# Os02g0612900 Os02g0612900 protein in Oryza sativa [Q6K623]

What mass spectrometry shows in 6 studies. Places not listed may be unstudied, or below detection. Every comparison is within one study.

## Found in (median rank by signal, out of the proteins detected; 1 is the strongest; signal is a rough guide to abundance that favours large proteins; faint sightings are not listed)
• leaf; no. 680 of 6200 (3 studies, 480 to 1600)
• seedling; no. 660 of 4200 (1 study)
• leaf (Oryza sativa with Schizotetranychus oryzae); no. 230 of 510 (1 study)
• shoot; no. 1700 of 4300 (1 study)
• shoot (Oryza sativa with Rhizoctonia solani); no. 1800 of 4300 (1 study)

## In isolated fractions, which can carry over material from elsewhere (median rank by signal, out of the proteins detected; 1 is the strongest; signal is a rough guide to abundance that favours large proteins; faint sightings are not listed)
• shoot, extracellular vesicles; no. 1000 of 3900 (1 study)

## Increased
• leaves of greenhouse-grown Oryza sativa cv. Nipponbare plants; Schizotetranychus oryzae infestation vs control: 3.4-fold (n=3)